# basal cell adhesion molecule isoform X1 (XP_003481932.1) in Sus scrofa

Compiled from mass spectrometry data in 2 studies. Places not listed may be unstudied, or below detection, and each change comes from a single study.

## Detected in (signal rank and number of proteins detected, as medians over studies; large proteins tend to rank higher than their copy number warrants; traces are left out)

  heart: no. 390 of 1300 (2 studies, 380 to 400)
  skeletal muscle (thigh): no. 780 of 1700 (1 study)
  skeletal muscle (upper arm): no. 870 of 1600 (1 study)
  skeletal muscle: no. 970 of 1800 (2 studies, 960 to 980)